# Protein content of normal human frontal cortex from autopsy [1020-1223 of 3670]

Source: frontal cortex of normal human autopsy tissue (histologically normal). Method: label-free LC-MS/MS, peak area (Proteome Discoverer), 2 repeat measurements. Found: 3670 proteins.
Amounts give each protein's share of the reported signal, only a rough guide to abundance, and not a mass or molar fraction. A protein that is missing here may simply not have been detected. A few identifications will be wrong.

| gene name | share (ppm) | seen in |
| --- | --- | --- |
| SPP1 | 77 | 2/2 |
| PABPC1L2A | 77 | 2/2 |
| GPD1L | 77 | 2/2 |
| ARPC2 | 77 | 2/2 |
| COX7A2L | 77 | 2/2 |
| CADPS2 | 77 | 2/2 |
| RPS3 | 76 | 2/2 |
| GMFB | 76 | 2/2 |
| ESYT1 | 76 | 2/2 |
| SYN3 | 76 | 2/2 |
| RPS9 | 76 | 2/2 |
| NDUFB3 | 76 | 2/2 |
| DDAH2 | 76 | 2/2 |
| ACYP1 | 75 | 2/2 |
| DGLUCY | 75 | 2/2 |
| UBXN6 | 75 | 2/2 |
| GNG4 | 75 | 2/2 |
| NPTX1 | 75 | 2/2 |
| NDUFB7 | 75 | 2/2 |
| CYRIA | 75 | 2/2 |
| AAK1 | 74 | 2/2 |
| RGS6 | 74 | 2/2 |
| CLIC4 | 74 | 2/2 |
| RPL7A | 74 | 2/2 |
| STX12 | 74 | 2/2 |
| LIN7C | 74 | 2/2 |
| KLC1 | 74 | 2/2 |
| ALDH1A2 | 74 | 1/2 |
| PURA | 74 | 2/2 |
| CUTA | 74 | 1/2 |
| NHERF1 | 74 | 2/2 |
| NTM | 74 | 2/2 |
| PPP1R14A | 74 | 2/2 |
| EFHD2 | 73 | 2/2 |
| MTHFD1 | 73 | 2/2 |
| ERLIN2 | 73 | 2/2 |
| GNB5 | 73 | 2/2 |
| MICOS13 | 73 | 1/2 |
| C4B | 73 | 2/2 |
| SARS2 | 72 | 2/2 |
| RPL22 | 72 | 2/2 |
| RPL13 | 72 | 2/2 |
| PRKAR1A | 72 | 2/2 |
| ACSL5 | 72 | 2/2 |
| RPL26 | 72 | 2/2 |
| RPL26L1 | 72 | 2/2 |
| CPNE3 | 72 | 2/2 |
| CA1 | 72 | 2/2 |
| OSTF1 | 72 | 2/2 |
| TPT1 | 72 | 2/2 |
| YARS1 | 72 | 2/2 |
| DNAJA2 | 71 | 2/2 |
| KCNAB2 | 71 | 2/2 |
| SYNE1 | 71 | 2/2 |
| HINT3 | 70 | 2/2 |
| AUH | 70 | 2/2 |
| GRB2 | 70 | 2/2 |
| SNTA1 | 70 | 2/2 |
| MT1H | 70 | 2/2 |
| PSPC1 | 70 | 2/2 |
| SEC22B | 70 | 2/2 |
| HACD3 | 70 | 2/2 |
| WDR7 | 70 | 2/2 |
| RPS5 | 70 | 2/2 |
| TIMM9 | 70 | 2/2 |
| ACADVL | 69 | 2/2 |
| MAP2K4 | 69 | 2/2 |
| EXOC3L4 | 69 | 2/2 |
| ACSL6 | 69 | 2/2 |
| PPFIA3 | 69 | 2/2 |
| ATP1B3 | 69 | 2/2 |
| PARP1 | 69 | 2/2 |
| SYNGAP1 | 68 | 2/2 |
| LIN7A | 68 | 2/2 |
| RPS2 | 68 | 2/2 |
| CAPNS1 | 68 | 2/2 |
| C4A | 68 | 2/2 |
| MRAS | 68 | 2/2 |
| STRAP | 68 | 2/2 |
| PSMB6 | 68 | 2/2 |
| JUP | 68 | 2/2 |
| SMAP1 | 68 | 2/2 |
| DDB1 | 68 | 2/2 |
| LMNB2 | 67 | 2/2 |
| RBMX | 67 | 2/2 |
| FLOT2 | 67 | 2/2 |
| HYOU1 | 67 | 2/2 |
| PSMA7 | 67 | 2/2 |
| GNL1 | 67 | 2/2 |
| CPNE9 | 67 | 2/2 |
| PREPL | 67 | 2/2 |
| PDCD5 | 67 | 2/2 |
| CDK5 | 67 | 2/2 |
| RPL11 | 67 | 2/2 |
| SRP9 | 67 | 2/2 |
| GABARAPL2 | 67 | 2/2 |
| PPP2R2C | 67 | 2/2 |
| CCDC92 | 67 | 2/2 |
| PPP2R2D | 67 | 2/2 |
| IQSEC1 | 67 | 2/2 |
| PREP | 66 | 2/2 |
| NOVA2 | 66 | 2/2 |
| RPL23 | 66 | 1/2 |
| OLA1 | 66 | 2/2 |
| MLC1 | 66 | 2/2 |
| DDX1 | 66 | 2/2 |
| LANCL2 | 66 | 2/2 |
| PAK3 | 66 | 2/2 |
| VAT1 | 66 | 2/2 |
| IGHG2 | 66 | 2/2 |
| ATP6V0D2 | 66 | 2/2 |
| GSK3A | 66 | 2/2 |
| SLC1A4 | 66 | 2/2 |
| PSMB1 | 66 | 2/2 |
| MPI | 66 | 2/2 |
| GET3 | 65 | 2/2 |
| HNRNPF | 65 | 2/2 |
| MYO5C | 65 | 2/2 |
| PIP4K2C | 65 | 2/2 |
| PSMD2 | 65 | 2/2 |
| MGLL | 65 | 2/2 |
| ITPKB | 65 | 1/2 |
| CARHSP1 | 65 | 2/2 |
| TXNRD1 | 65 | 2/2 |
| GARS1 | 65 | 2/2 |
| RPL10A | 65 | 2/2 |
| ASRGL1 | 65 | 2/2 |
| AP3D1 | 65 | 2/2 |
| LYRM4 | 64 | 2/2 |
| FAHD2A | 64 | 2/2 |
| WARS1 | 64 | 2/2 |
| PSMA4 | 64 | 2/2 |
| VAMP1 | 64 | 2/2 |
| GYG1 | 63 | 2/2 |
| DDX3X | 63 | 2/2 |
| SVIP | 63 | 2/2 |
| COMT | 63 | 2/2 |
| NECAP1 | 63 | 2/2 |
| FN3K | 63 | 2/2 |
| KGD4 | 63 | 2/2 |
| SET | 63 | 2/2 |
| ENDOD1 | 63 | 2/2 |
| ENPP6 | 63 | 2/2 |
| PSMD3 | 63 | 2/2 |
| COPS6 | 63 | 2/2 |
| FABP3 | 63 | 2/2 |
| KCTD16 | 62 | 2/2 |
| CKAP5 | 62 | 2/2 |
| TMEM11 | 62 | 2/2 |
| IPO5 | 62 | 2/2 |
| SCG5 | 62 | 2/2 |
| CACNA2D1 | 62 | 2/2 |
| NPM1 | 62 | 2/2 |
| ALDH1B1 | 62 | 2/2 |
| RANBP1 | 62 | 2/2 |
| MAP1LC3A | 62 | 2/2 |
| SYNCRIP | 62 | 2/2 |
| COPS4 | 62 | 2/2 |
| MAPK10 | 62 | 2/2 |
| CMBL | 62 | 2/2 |
| RPN1 | 61 | 2/2 |
| LTA4H | 61 | 2/2 |
| DYNC1I2 | 61 | 2/2 |
| LSM1 | 61 | 2/2 |
| SLC12A7 | 61 | 2/2 |
| ELAVL4 | 61 | 2/2 |
| NIF3L1 | 61 | 2/2 |
| PTPN11 | 61 | 2/2 |
| PPP4C | 61 | 2/2 |
| PRKDC | 61 | 2/2 |
| CD200 | 60 | 2/2 |
| SGTA | 60 | 2/2 |
| PZP | 60 | 2/2 |
| CMPK1 | 60 | 2/2 |
| RPS12 | 60 | 2/2 |
| NOVA1 | 59 | 2/2 |
| CLVS2 | 59 | 2/2 |
| RPL6 | 59 | 2/2 |
| MAPRE1 | 59 | 2/2 |
| TMPO | 59 | 2/2 |
| HP1BP3 | 59 | 2/2 |
| NUDT11 | 59 | 2/2 |
| ADAM22 | 59 | 2/2 |
| ECH1 | 58 | 2/2 |
| ENOPH1 | 58 | 2/2 |
| CASKIN1 | 58 | 2/2 |
| CRKL | 58 | 2/2 |
| NADK2 | 58 | 2/2 |
| DBI | 58 | 2/2 |
| PAK2 | 58 | 2/2 |
| RPS19 | 57 | 2/2 |
| HAPLN1 | 57 | 2/2 |
| VAC14 | 57 | 2/2 |
| COPS7A | 57 | 2/2 |
| EPS15L1 | 57 | 2/2 |
| ACSL3 | 57 | 2/2 |
| RAP1GAP | 57 | 2/2 |
| FDPS | 57 | 2/2 |
| PSMA6 | 57 | 2/2 |
| HPX | 57 | 2/2 |
| DBT | 57 | 2/2 |
| LHPP | 57 | 2/2 |
| FUS | 57 | 2/2 |
| HDGF | 57 | 2/2 |